pla2g4a (Cytosolic phospholipase A2) in Danio rerio

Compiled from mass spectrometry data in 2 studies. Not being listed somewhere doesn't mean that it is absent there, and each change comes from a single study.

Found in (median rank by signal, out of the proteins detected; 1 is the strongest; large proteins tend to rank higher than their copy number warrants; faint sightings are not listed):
PAC2 cells [no. 2600 of 6400 (1 study)]
larval trunk [no. 3700 of 6800 (1 study)]

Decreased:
zebrafish PAC2 embryonic cell line cultured cells | day 14 (stationary phase) vs day 8 (exponential phase) | 1.7× (n=4)